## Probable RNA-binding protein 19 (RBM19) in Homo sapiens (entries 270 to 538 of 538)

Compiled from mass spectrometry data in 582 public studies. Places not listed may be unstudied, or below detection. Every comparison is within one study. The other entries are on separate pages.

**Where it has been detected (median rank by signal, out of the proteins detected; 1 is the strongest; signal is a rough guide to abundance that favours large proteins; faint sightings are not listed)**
  pericytes (Homo sapiens with Human immunodeficiency virus 1 with Severe acute respiratory syndrome coronavirus 2)	rank 3500 of 6500 (1 study)
  OPM-2 cells	rank 3900 of 8100 (1 study)
  bone marrow plasma cells	rank 3400 of 5900 (1 study)
  NB1 cells	rank 4000 of 8300 (2 studies, 3300 to 4700)
  SK-N-BE(2) cells	rank 3600 of 6600 (2 studies, 2000 to 5100)
  SH-SY5Y cells	rank 3900 of 8000 (10 studies, middle half 3600 to 4100)
  A549-ACE2 cells (Homo sapiens with Severe acute respiratory syndrome coronavirus 2)	rank 3200 of 5200 (3 studies, 2100 to 3300)
  SW620 cells	rank 3600 of 6800 (3 studies, 3000 to 4000)
  pericytes (Homo sapiens with Severe acute respiratory syndrome coronavirus 2)	rank 3600 of 6500 (1 study)
  astrocytes	rank 3300 of 5600 (1 study)
  HUVEC	rank 4100 of 8500 (3 studies, 3900 to 4700)
  iPSC-derived neural cells	rank 4000 of 8300 (1 study)
  A1847 cells	rank 3000 of 4400 (1 study)
  A549-hACE2 cells (Homo sapiens with Severe acute respiratory syndrome coronavirus 2)	rank 3700 of 6700 (1 study)
  organotypic epidermis	rank 3700 of 6700 (1 study)
  acute myeloid leukemia cells	rank 2900 of 4300 (1 study)
  astrocytes (Homo sapiens with Human immunodeficiency virus 1 with Severe acute respiratory syndrome coronavirus 2)	rank 3400 of 5600 (1 study)
  UM-UC-3 cells	rank 3200 of 5200 (1 study)
  MV4-11 cells	rank 3700 of 6700 (3 studies, 3400 to 4600)
  iPSC-derived macrophages	rank 4300 of 9100 (1 study)
  VCaP cells	rank 3800 of 7100 (1 study)
  SK-MEL-2 cells	rank 3700 of 6600 (1 study)
  iPSC-derived astrocytes (Homo sapiens with JC polyomavirus)	rank 4000 of 7600 (1 study)
  HBEC3-KT cells	rank 3100 of 4600 (1 study)
  A549-hACE2 cells	rank 3700 of 6700 (1 study)
  astrocytes (Homo sapiens with Severe acute respiratory syndrome coronavirus 2)	rank 3400 of 5600 (1 study)
  colon cancer cells	rank 3600 of 6100 (1 study)
  HPAC cells	rank 3600 of 6100 (1 study)
  MNT-1 cells	rank 3500 of 5800 (2 studies, 2200 to 4900)
  cerebral organoids	rank 3400 of 5400 (3 studies, 2800 to 5100)
  A549-ACE2 cells (Homo sapiens with Severe acute respiratory syndrome-related coronavirus)	rank 3200 of 4800 (1 study)
  induced neurons	rank 4200 of 8000 (2 studies, 2100 to 6300)
  HPNE cells	rank 3300 of 4900 (1 study)
  TT cells	rank 4200 of 8100 (1 study)
  naive T cells	rank 3500 of 5400 (1 study)
  cancer-associated fibroblasts	rank 3900 of 6700 (2 studies, 3200 to 4600)
  NCI-H1975 cells	rank 4200 of 7900 (1 study)
  lung endothelial cells	rank 4400 of 8500 (1 study)
  transplanted colon organoids	rank 3900 of 6700 (1 study)
  OECM-1 cells	rank 3900 of 6700 (1 study)
  GAMG cells	rank 4000 of 7000 (2 studies, 3900 to 4000)
  HFFF2 cells	rank 3900 of 6700 (1 study)
  colon organoids	rank 4100 of 7500 (1 study)
  brain endothelial cells	rank 4400 of 8500 (1 study)
  placenta barrier model	rank 4000 of 7000 (1 study)
  BJ-5ta cells	rank 3900 of 6400 (1 study)
  RPMI-8226 cells	rank 3800 of 6200 (2 studies, 3200 to 4400)
  trophoblast stem cells	rank 3500 of 5200 (2 studies, 2800 to 4200)
  NCI-H2030 cells	rank 3600 of 5600 (2 studies, 3100 to 4200)
  DKFZ-BT66 cells	rank 3700 of 5700 (1 study)
  aortic endothelial cells	rank 4500 of 8600 (1 study)
  OE33 cells	rank 3600 of 5500 (1 study)
  AML cells	rank 3800 of 6000 (3 studies, 1000 to 3800)
  HPAF-II cells	rank 3400 of 4900 (1 study)
  PNT1A cells	rank 3600 of 5300 (1 study)
  cholangiocytes	rank 4200 of 7500 (1 study)
  EBC-1 cells	rank 4100 of 7100 (1 study)
  memory T cells	rank 3700 of 5500 (1 study)
  brain organoids (Homo sapiens with Oropouche virus)	rank 3600 of 5200 (1 study)
  H460 cells	rank 4000 of 6500 (1 study)
  leukemic stem/progenitor cells	rank 4400 of 7800 (1 study)
  A375R cells	rank 3800 of 5600 (1 study)
  DAOY cells	rank 4200 of 7000 (1 study)
  MRC-5 cells (Homo sapiens with Simian adenovirus Y25 with Severe acute respiratory syndrome coronavirus 2)	rank 3900 of 5900 (1 study)
  Merkel cell carcinoma xenograft tumor (Homo sapiens with Mus musculus)	rank 5200 of 11000 (1 study)
  DU145 cells	rank 4000 of 6200 (2 studies, 3900 to 4000)
  kidney endothelial cells	rank 4700 of 8500 (1 study)
  dermal fibroblasts	rank 4300 of 7200 (2 studies, 3500 to 5100)
  articular chondrocytes	rank 4300 of 7200 (1 study)
  dermal microvascular endothelial cells	rank 4200 of 6700 (2 studies)
  CD8+ CAR-T cells	rank 4100 of 6400 (1 study)
  EGI-1 cells	rank 3900 of 5800 (1 study)
  colorectal tumor	rank 5100 of 10000 (1 study)
  iPSC-derived endothelial cells	rank 4300 of 6700 (1 study)
  lymphoma cell lines	rank 5000 of 9100 (1 study)
  mesangial cells	rank 4300 of 6800 (1 study)
  lung	rank 4900 of 8800 (3 studies, 3200 to 5500)
  MRC-5 cells	rank 4100 of 5900 (1 study)
  blood outgrowth endothelial cells	rank 4800 of 8300 (1 study)
  IMR-90 cells	rank 4600 of 7500 (1 study)
  HEK293 Flp-In cells	rank 4900 of 8400 (1 study)
  mobilized peripheral blood CD34+ cells	rank 4900 of 8300 (1 study)
  iPSC-derived retinal pigment epithelium	rank 4600 of 7600 (1 study)
  neural stem cells	rank 4900 of 8400 (2 studies, 4400 to 5400)
  liver endothelial cells	rank 4900 of 8400 (1 study)
  ovarian tumor	rank 4600 of 7300 (1 study)
  cardiac endothelial cells	rank 5000 of 8400 (1 study)
  SaOS-2 cells	rank 4600 of 7000 (1 study)
  iPSC-derived midbrain progenitor cells	rank 4600 of 6700 (1 study)
  medulloblastoma	rank 4800 of 7200 (1 study)
  MFM223 and MDA-MB-231 cells	rank 4800 of 6900 (1 study)
  COR-L24 cells	rank 5400 of 8500 (1 study)
  endothelial colony forming cells	rank 5600 of 8300 (1 study)
  mammary xenograft tumor (Homo sapiens with Mus musculus)	rank 5700 of 8300 (1 study)

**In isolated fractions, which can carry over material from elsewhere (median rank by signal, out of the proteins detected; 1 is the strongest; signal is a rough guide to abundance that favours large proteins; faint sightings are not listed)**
  Huh7 cells, nucleus	rank 330 of 4200 (1 study)
  HEK293 cells, chromatin	rank 470 of 4500 (1 study)
  RPE1 cells, chromatin	rank 590 of 4600 (1 study)
  HCT116 cells, nucleoli	rank 280 of 970 (1 study)
  KU812 cells, RNA-binding proteome	rank 350 of 1400 (1 study)
  foreskin fibroblasts, nucleus	rank 730 of 4500 (1 study)
  H1299 cells, nuclear inclusions	rank 650 of 3300 (1 study)
  HEK293T cells, microsomes	rank 1000 of 6400 (1 study)
  fibroblasts, nucleus	rank 1100 of 6600 (1 study)
  fibroblasts, nucleus (Homo sapiens with Murine respirovirus)	rank 1100 of 6600 (1 study)
  HEK293 cells, Sarkosyl-soluble fraction	rank 880 of 3300 (1 study)
  KBM-7 cells, chromatin	rank 870 of 3200 (1 study)
  kidney organoids, extracellular matrix	rank 950 of 3500 (1 study)
  naive pluripotent stem cells, chromatin	rank 1600 of 5600 (1 study)

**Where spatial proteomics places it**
  nucleus	U2OS cells, NCI-H1568 cells, NCI-H1975 cells, NCI-H2009 cells, NCI-H727 cells, Flp-In 293 cells, iNeurons, CFBE41o- cells
  nucleus, including nucleolus	HCC827 cells, MCF7 cells, NCI-H322 cells, U251 cells

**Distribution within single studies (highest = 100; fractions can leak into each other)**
  pleura cancer cell lines 100, autonomic ganglia cancer cell lines 95, esophagus cancer cell lines 64, soft tissue cancer cell lines 61, down to breast cancer cell lines 41
  SK-BR-3 cells 100, LCC2 cells 82, MCF7 cells 74, HCC1569 cells 71, down to HCC1187 cells 48
  ACHN cells 100, Caki-1 cells 59, ECRF24 cells 42, A-498 cells 39, down to Caki-2 cells 21
  HEL92.1.7 cells 100, PLB-985 cells 66, ML-2 cells 64, KG-1 cells 62, down to MV4-11 cells 32
  KYSE-270 cells 100, SU.86.86 cells 86, TT cells 22, COR-L24 cells 12
  induced pluripotent stem cells 100, HUVEC 30, iPSC-derived endothelial cells 28
  HuH-6 cells 100, HepG2 cells 83, HuH-1 cells 75, HLE cells 73, down to SNU-387 cells 31
  LPS141 cells 100, Jurkat cells 56, BLM cells 55, MCF7 cells 40, down to K562 cells 22
  AsPC-1 cells 100, PANC-1 cells 74, MIA PaCa-2 cells 68, Panc 10.05 cells 47, down to HPAC cells 28
  Huh-6 cells 100, HepG2 cells 83, HuH-1 cells 75, HLE cells 73, down to SNU-387 cells 30
  fractions of HEK293T cells: microsomes 100, whole 69, SEC61b-positive ER membrane vesicles 40

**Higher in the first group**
  dBET6-resistant vs parental — human A1847 ovarian cancer cells — 1.7-fold (n=4)
  thalidomide-degrader-resistant vs parental — human A1847 ovarian cancer cells — 2-fold (n=4)
  CR-1-31-B (10 nM, 36 h) vs DMSO — BRAF-inhibitor-resistant human A375R melanoma cells selected with PLX4032 — 1.6-fold (n=4)
  NS1 G184R vs NS1 G184 virus (F103/M106 background) — human A549 cells — 1.5-fold (n=6)
  EBV infection (2 days) vs uninfected — primary B cells isolated from human peripheral blood and cultured — 1.8-fold (n=3)
  48 h after BCR stimulation vs before stimulation — primary chronic lymphocytic leukemia B cells from peripheral blood of patients, cultured ex vivo — quantified only in 48 h (n=6)
  96 h after BCR stimulation vs before stimulation — primary chronic lymphocytic leukemia B cells from peripheral blood of patients, cultured ex vivo — quantified only in 96 h (n=6)
  FBL knockdown vs scrambled control, 48 h — cultured human cells — 1.4-fold (n=3)
  FBL knockdown vs scrambled control, 96 h — cultured human cells — 1.6-fold (n=3)
  invasive carcinoma vs FOXJ1-negative epithelium — laser-microdissected epithelial cells from human fallopian tube lesions and high-grade serous carcinoma — 1.8-fold (n=6)
  indisulam (24 h) vs DMSO — human HCT116 cells — 1.6-fold (n=6)
  heat shock vs control — crude chromatin fraction of human HEK293 cells — 1.6-fold (n=3)
  heat shock followed by recovery vs control — crude chromatin fraction of human HEK293 cells — 1.7-fold (n=3)
  MLN4924 (2 µM, 24 h) vs DMSO — human HEK293T cells — 2.3-fold (n=3)
  chronic heat stress 39 °C for 1 day vs 37 °C, wild type — human HEK293T cells — 1.9-fold (n=3)
  MG132 vs DMSO in complete medium — human HEK293T cells — 1.8-fold (n=4)
  MLN4924 vs DMSO in complete medium — human HEK293T cells — 2.9-fold (n=4)
  MLN4924 vs DMSO in cysteine-free medium — human HEK293T cells — 1.7-fold (n=4)
  HCMV infection (72 h) vs mock, in wild-type cells — human HFF-1 foreskin fibroblasts — 1.8-fold (n=4)
  HCMV infection (72 h) vs mock, in ZAP knockout cells — human HFF-1 foreskin fibroblasts — 1.7-fold (n=4)
  iPSC 201B7 vs parental dermal fibroblasts — human induced pluripotent stem cells 201B7 vs human dermal fibroblasts HDF1388 in culture — 1.5-fold (n=3)
  CDS2 knockout vs control sgRNA — human K562 leukemia cells — 1.6-fold (n=4)
  stimulation (anti-CD3/CD28, IL-12, IL-18, 18 h) vs IL-2 only — IL-2 expanded human MAIT cells isolated from blood and cultured — 1.8-fold (n=4)
  CPYPP (10 µM, 24 h) vs untreated — human MDA-MB-435 cells — 1.6-fold (n=2)
  10 µM TBBPS vs DMSO (8 days) — in vitro differentiated human SGBS adipocytes — 1.7-fold (n=4)
  10 µM TCBPS vs DMSO (8 days) — in vitro differentiated human SGBS adipocytes — 1.6-fold (n=4)
  heterozygous USP7 knockout vs wild type, differentiated — human SH-SY5Y neuroblastoma cells — 2.9-fold (n=3)
  chronic vs acute stimulation at day 6 — in vitro stimulated primary human T cells — 3.3-fold (n=3)
  H2O2 (60 min) vs untreated — chromatin fraction of human U2OS cells — 1.5-fold (n=4)
  TA shRNA knockdown vs no knockdown, both with doxycycline for 9 days — human WaGa Merkel cell carcinoma cells — 1.5-fold (n=3)

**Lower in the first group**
  22Rv1 prostate cancer cells vs benign RWPE-1 cells, both in MEM — human 22Rv1 prostate cancer cells vs human RWPE-1 benign prostate epithelial cells — 2.1-fold (n=3)
  PR8 virus with NS1 F103/M106 infection vs mock — human A549 cells — 2.1-fold (n=6)
  osteogenic induction for 14 days vs growth medium (day 0), mock control cells — human ASC/TERT1 adipose-derived mesenchymal stem cells carrying an empty vector — 1.9-fold (n=3)
  osteogenic induction for 14 days vs growth medium (day 0), control shRNA cells — human ASC/TERT1 adipose-derived mesenchymal stem cells carrying a control shRNA vector — 2.1-fold (n=3)
  prototypic OROV BeAn infection vs mock — brain organoids derived from human induced pluripotent stem cells — quantified only in Mock (n=3)
  novel reassortant OROV infection vs mock — brain organoids derived from human induced pluripotent stem cells — quantified only in Mock (n=3)
  SARS-CoV-2 infection (24 h) vs mock — human Calu-3 cells — 1.3-fold (n=3)
  day 25 vs day 0 of differentiation — human cerebral organoids derived from stem cells — 1.3-fold (n=4)
  day 43 vs day 0 of differentiation — human cerebral organoids derived from stem cells — 1.6-fold (n=4)
  day 70 vs day 0 of differentiation — human cerebral organoids derived from stem cells — 1.9-fold (n=4)
  day 120 vs day 0 of differentiation — human cerebral organoids derived from stem cells — 2-fold (n=4)
  cortical organoids (IDMA medium) vs undifferentiated iPSCs — 10-week cortical organoids differentiated from human induced pluripotent stem cells vs human induced pluripotent stem cells (UCLiOO017-A-1 line) — quantified only in iPSC (n=3)
  p53 and p62 double knockdown vs control shRNA — cultured human cancer cells carrying mutant p53 R273H — 1.5-fold (n=2)
  14 days of differentiation (PBS) vs undifferentiated — human neural stem cells differentiated in culture for 14 days vs human neural stem cells in culture — 1.6-fold (n=3)
  polychromatophilic stage vs late basophilic stage — FACS-sorted erythroid cells from in vitro differentiation of human CD34+ hematopoietic stem and progenitor cells — 1.8-fold (n=4)
  MRPS27 knockout vs wild type — human HEK293 cells — 1.7-fold (n=4)
  cysteine-free medium vs complete medium (24 h) — human HEK293T cells — 2.3-fold (n=4)
  testosterone, follistatin and myokine cocktail combined vs untreated — human embryonic stem cell-derived skeletal muscle myotubes (GENEA016 line) differentiated in culture — 1.5-fold (n=3)
  HK83 Δhcp vs wild-type HK83, both with A. actinomycetemcomitans JP2 — immortalized human gingival keratinocyte HGEK-16 cells — 2.3-fold (n=6)
  HK83 Δtle5 Δglh vs wild-type HK83, both with A. actinomycetemcomitans JP2 — immortalized human gingival keratinocyte HGEK-16 cells — 6.2-fold (n=6)
  miR-940 overexpression vs control pre-miR transfection — human HT-1080 fibrosarcoma cells — 2-fold (n=4)
  Zika virus infection vs mock, in empty-vector control cells — human Huh7.5 hepatoma cells transduced with lentivirus — 2.3-fold (n=4)
  day 7 vs day 0 of differentiation — human imBMEP-A immortalized bone marrow erythroid progenitor cells — 4.3-fold (n=8)
  Ngn2-induced neurons (18 days) vs hiPSCs — human hiPSC-derived Ngn2-induced neurons vs human hiPSCs — 5.2-fold (n=2)
  day 1 vs day 0 of neuronal differentiation — H9 human embryonic stem cells differentiating into induced neurons by NGN2 induction — 3.1-fold (n=2)
  day 2 vs day 0 of neuronal differentiation — H9 human embryonic stem cells differentiating into induced neurons by NGN2 induction — 3.8-fold (n=2)
  day 4 vs day 0 of neuronal differentiation — H9 human embryonic stem cells differentiating into induced neurons by NGN2 induction — 4.5-fold (n=2)
  day 6 vs day 0 of neuronal differentiation — H9 human embryonic stem cells differentiating into induced neurons by NGN2 induction — 5-fold (n=2); this study has 3 more such comparisons
  day 7 of neuronal induction vs undifferentiated iPSCs — human iPSC-derived cells carrying doxycycline-inducible NGN2, cultured feeder-free — 3.8-fold (n=3)
  day 14 of neuronal induction vs undifferentiated iPSCs — human iPSC-derived cells carrying doxycycline-inducible NGN2, cultured feeder-free — 3.1-fold (n=3)
  day 60 vs day 5 of maturation, cTnC D65A mutant — human iPSC-derived cardiomyocytes — 2.4-fold (n=3)
  iPSC-derived endothelial cells (day 21) vs undifferentiated iPSCs — human iPSC-derived endothelial cells vs human induced pluripotent stem cells — 3.4-fold (n=3)
  day 17 of differentiation vs day 0 — human induced pluripotent stem cells differentiated into keratinocytes in culture — 2-fold (n=5)
  day 7 of neuronal differentiation vs undifferentiated iPSCs — human KOLF2.1J iPSCs differentiated into neurons in culture — 2.3-fold (n=5)
  day 10 of neuronal differentiation vs undifferentiated iPSCs — human KOLF2.1J iPSCs differentiated into neurons in culture — 2.8-fold (n=5)
  day 14 of neuronal differentiation vs undifferentiated iPSCs — human KOLF2.1J iPSCs differentiated into neurons in culture — 3.2-fold (n=5)
  day 21 of neuronal differentiation vs undifferentiated iPSCs — human KOLF2.1J iPSCs differentiated into neurons in culture — 2.8-fold (n=5)
  day 28 of neuronal differentiation vs undifferentiated iPSCs — human KOLF2.1J iPSCs differentiated into neurons in culture — 2.7-fold (n=5)
  day 3 vs day 0 of doxycycline-induced NGN3 differentiation — human NGN3-inducible iPSC-derived neurons (NGN3m line) differentiated in culture — 1.5-fold (n=3)
  day 21 of differentiation vs day 0 iPSCs — human Ff-I01 iPSCs differentiated into hepatocyte-like cells in 2D culture — 1.8-fold (n=3)
  apical-out suspension culture vs Matrigel culture, both in differentiation medium for 6 days — human jejunal enteroids derived from adult stem cells — 3-fold (n=4)
  chronic BRAF-inhibitor resistant vs parental, both DMSO-treated — human K029A melanoma cells — 1.8-fold (n=3)
  heat shock (0 h recovery) vs mock shock — NP-40-soluble proteins of human K562 cells — 1.8-fold (n=3)
  heat shock (1 h recovery) vs mock shock — NP-40-soluble proteins of human K562 cells — 1.7-fold (n=3)
  heat shock (2 h recovery) vs mock shock — NP-40-soluble proteins of human K562 cells — 2-fold (n=3)
  differentiation day 4 (96 h) vs proliferating myoblasts (day -1) — immortalized human KM155C25 skeletal muscle satellite cells — 1.3-fold (n=3)
  LNCaP prostate cancer cells vs benign RWPE-1 cells, both in MEM — human LNCaP prostate cancer cells vs human RWPE-1 benign prostate epithelial cells — 2.5-fold (n=3)
  day 15 of differentiation vs day 0, wild type — human LUHMES cells differentiated towards neurons in culture — 4.2-fold (n=3)
  palbociclib (7 days) vs DMSO, in serum-containing medium — human MDA-MB-231 breast cancer cells — 2.1-fold (n=2)
  palbociclib (7 days) vs DMSO, serum-free medium for the last 24 h — human MDA-MB-231 breast cancer cells — 1.6-fold (n=3)
  hydroxychloroquine vs water control — human MIA PaCa-2 pancreatic cancer cells — 1.8-fold (n=3)
  RMC-7977 (168 h) vs DMSO — human PANC-1 pancreatic cancer cells — 2.1-fold (n=3)
  5 uM brequinar (24 h) vs DMSO — human PaTu-8902 pancreatic cancer cells — 1.6-fold (n=3)
  500 nM brequinar (7 days) vs DMSO — human PaTu-8902 pancreatic cancer cells — 2.3-fold (n=3)
  5 uM brequinar (7 days) vs DMSO — human PaTu-8902 pancreatic cancer cells — 3.3-fold (n=3)
  5 uM brequinar (24 h) vs DMSO — human PaTu-8988T pancreatic cancer cells — 1.3-fold (n=3)
  day 3 vs day 0 of neuronal induction, 2D culture — human ReNcell neural stem cells differentiated into neurons — 1.8-fold (n=2)
  day 8 vs day 0 of neuronal induction, 2D culture — human ReNcell neural stem cells differentiated into neurons — 1.9-fold (n=2)
  day 18 vs day 0 of neuronal induction, 2D culture — human ReNcell neural stem cells differentiated into neurons — 1.5-fold (n=2)
  day 3 vs day 0 of neuronal induction, 3D culture — human ReNcell neural stem cells differentiated into neurons — 1.3-fold (n=2)
  palbociclib 6 days vs 2 days — human RPE1 cells arrested in G1 with palbociclib — 1.5-fold (n=3)
  palbociclib alone (enlarged) vs palbociclib plus Torin1 for 6 days — human RPE1 cells arrested in G1 with palbociclib — 1.4-fold (n=3)
  enlarged cells vs contact-inhibited cells, both in palbociclib for 6 days — human RPE1 cells arrested in G1 with palbociclib — 1.4-fold (n=3)
  CTCF degradation by IAA (48 h) vs untreated — human SEM B-cell acute lymphoblastic leukemia cells carrying an auxin-inducible degron on CTCF — 1.4-fold (n=3)
  retinoic acid (7 days) vs vehicle — human SH-SY5Y neuroblastoma cells — quantified only in vehicle 7 d (n=3)
  differentiated vs undifferentiated, wild type — human SH-SY5Y neuroblastoma cells — 3.6-fold (n=3)
  3D culture vs 2D culture — human SK-HEP-1 hepatocellular carcinoma cells — 1.6-fold (n=4)
  8 days vs 0 min of differentiation — human pluripotent stem cells differentiating into cerebral organoids — 1.3-fold (n=4)
  FB23-2 (8 µM, 24 h) vs DMSO — patient-derived SU-DIPGXIII diffuse midline glioma cells — quantified only in DMSO control (n=3)
  MZ1-resistant vs parental — human SUM159 breast cancer cells — 1.9-fold (n=4)
  oxaliplatin vs untreated, both with OGT knockdown — human SW620 colorectal cancer cells — quantified only in siOGT (n=3)
  lytic reactivation vs latent, both UV-crosslinked — XRNAX interphase extracts from KSHV-infected human TREx-BCBL1-RTA cells — 1.8-fold (n=2)
  2% DMSO vs N2B27 medium without DMSO — human naive pluripotent stem cells differentiated in 2D culture toward trophectoderm — 1.8-fold
  DON vs untreated — human U1 promonocytic cells latently infected with HIV-1 — 1.5-fold (n=3)
  DON plus prostratin vs untreated — human U1 promonocytic cells latently infected with HIV-1 — 1.3-fold (n=3)
  prostratin vs untreated — human U937 promonocytic cells — 1.3-fold (n=3)
  DON plus prostratin vs untreated — human U937 promonocytic cells — 1.3-fold (n=3)
  TBXT-inhibiting DARPin D4 vs control DARPin E3_5, both with non-targeting sgRNA — human UM-Chor1 chordoma cells expressing Cas9 — 1.8-fold (n=3)
  TBXT-inhibiting DARPin D4 vs control DARPin E3_5, both with IGFBP3 knockout — human UM-Chor1 chordoma cells expressing Cas9 — 1.7-fold (n=3)
  aging vs control — human WI-38 fibroblast cells — 1.7-fold

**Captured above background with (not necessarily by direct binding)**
  3xFLAG-AMBRA1 pull-down vs 3xFLAG alone — anti-FLAG pull-downs from human BT-12 atypical teratoid rhabdoid tumor cells — 5.7-fold (n=5)
  BirA*-ARGLU1 pull-down vs BirA* alone, both vehicle-treated — BioID streptavidin pull-downs of BirA*-ARGLU1 from human Flp-In T-REx 293 cells vs streptavidin pull-downs of BirA* control from human Flp-In T-REx 293 cells — 57-fold (n=2)
  BirA*-ALKBH5 pull-down vs BirA* alone — streptavidin BioID pull-downs from human HEK293 T-REx Flp-In cells — quantified only in ALKBH5 bait (n=3)
  ADAR1 p110 wild-type bait vs GFP control bait, no interferon — tagged-bait pull-downs from human Flp-In T-REx 293 cells — quantified only in p110 WT untreated (n=3)
  ADAR1 p110 wild-type bait vs GFP control bait, interferon treated — tagged-bait pull-downs from human Flp-In T-REx 293 cells — quantified only in p110 WT IFN (n=3)
  ADAR1 p150 wild-type bait vs GFP control bait, interferon treated — tagged-bait pull-downs from human Flp-In T-REx 293 cells — quantified only in p150 WT IFN (n=3)
  BirA-ADAR1 p110 vs BirA-GFP, both poly(I:C) treated — BioID proximity-labeling pull-downs from human Flp-In T-REx 293 cells — quantified only in p110 poly(I:C) (n=3)
  RNase H digestion of 18S rRNA vs no RNase H — UV-crosslinked human HCT116 cells, RNA-crosslinked proteins released by targeted RNase H digestion — 5.4-fold (n=4)
  RNase H digestion of full-length 45S rRNA vs no RNase H — UV-crosslinked human HCT116 cells, RNA-crosslinked proteins released by targeted RNase H digestion — 8.6-fold (n=4)
  UTP4-GFP pull-down vs control — anti-GFP pull-downs from human HCT116 cells — 3-fold (n=3)
  RPS3A-GFP pull-down vs untagged control — anti-GFP pull-downs from human HCT116 cells — 4.2-fold (n=3)
  PTBP1 decoy oligonucleotide pull-down vs scrambled oligonucleotide pull-down — biotinylated RNA oligonucleotide pull-downs from nuclear extract of human HEK293 cells — 3.6-fold (n=3)
  G73,74A FUBI-eS30-StHA pull-down vs HASt-GFP pull-down — StrepTactin pull-downs from human HEK293 Flp-In T-REx cells — quantified only in G73,74A mutant (n=3)
  BirA-RAD18 vs BirA control, both UV-exposed with biotin — streptavidin pull-downs from human HEK-293 cells expressing AP-ubiquitin and BirA constructs — 2-fold (n=3)
  Flag-GNL3 pull-down vs Flag vector control pull-down — anti-Flag pull-downs from human HEK293 cells stably expressing Flag vector or Flag-GNL3 — quantified only in Flag-GNL3 (n=3)
  P525L eGFP-FUS co-IP vs FLAG-eGFP control co-IP — anti-GFP co-IPs from human HEK293T cells expressing eGFP-tagged proteins — quantified only in P525L FUS (n=3)
  organic solvent extraction followed by Ti4+-IMAC capture vs total cell lysate — human 293T cells — 29-fold (n=3)
  ZBTB7A-GFP pull-down vs GFP alone — anti-GFP chromatin pull-downs from human HEK293T cells with doxycycline-induced GFP-tagged protein — quantified only in ZBTB7A-GFP (n=2)
  His6-Max pull-down vs His6-GFP control pull-down — His6-tagged bait pull-downs on m-IMAC columns from human MCF-7 cell lysate — 3.3-fold (n=3, technical repeats)
  IRF9-TurboID vs TurboID-GFP, both with IFN-α2 for 20 min — streptavidin pull-downs of biotinylated proteins from human MRC-5/hTERT lung fibroblasts expressing TurboID fusions — quantified only in IRF9 20 min (n=3)
  TurboID-TAp53β pull-down vs TurboID alone — streptavidin pull-downs from human U2OS Flp-In T-REx cells expressing TurboID fusions, induced with tetracycline for 24 h — 3.3-fold (n=3)

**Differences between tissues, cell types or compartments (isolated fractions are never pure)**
  nucleus vs cytosol, resting cells — Homo sapiens CD4+ T cells — 11-fold higher (n=3)
  fibroblasts vs iPSCs — Homo sapiens — 1.6-fold lower (n=3)
  nuclear vs cytoplasmic fraction, mock-infected — Homo sapiens foreskin fibroblasts — 19-fold higher (n=3)
  immortalized HCMEC/D3 cells vs primary HBMVEC — Homo sapiens — 1.6-fold higher (n=3)
  microsomes vs cell lysate — human HEK293T cells expressing cleavable epitope-tagged REEP5 — 1.6-fold higher (n=3)
  HUVECs vs iPSCs — Homo sapiens — 3-fold lower (n=3)
  nucleus vs whole cell input — human neural stem cells — 2.3-fold higher (n=4)
  nucleus vs cytosol — human neural stem cells — 2.1-fold higher (n=4)
  SCC-25 cells vs HSC-6 cells — Homo sapiens — 1.8-fold lower (n=3)
  type II vs type I fibers, before training — Homo sapiens skeletal muscle — quantified only in Men type II pre (n=12)
  type II vs type I fibers, before training — Homo sapiens skeletal muscle — quantified only in Women type II pre (n=12)

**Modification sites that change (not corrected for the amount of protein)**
  K297 acetylation (Q9Y4C8): HDAC3 knockout with catalytically inactive HDAC3 vs wild type — human HAP1 cells — 1.5-fold higher (n=3)
  K43 acetylation (Q9Y4C8): HDAC3 knockout with catalytically inactive HDAC3 vs wild type — human HAP1 cells — 1.7-fold higher (n=3)
  K763 acetylation (Q9Y4C8): HDAC3 knockout with catalytically inactive HDAC3 vs wild type — human HAP1 cells — 1.6-fold higher (n=3)
  S174 and/or S176 and/or S180 phosphorylation (Q9Y4C8): SARS-CoV-2 infection (24 h) vs mock — human A549-ACE2 cells — 2.1-fold higher (n=3)
  S953 phosphorylation (Q9Y4C8): cisplatin for 24 h vs untreated, V5 control cells — human OVCAR5 ovarian cancer cells — 7.9-fold lower (n=4)
  T957 phosphorylation (Q9Y4C8): cisplatin for 24 h vs untreated, V5 control cells — human OVCAR5 ovarian cancer cells — 7.6-fold higher (n=4)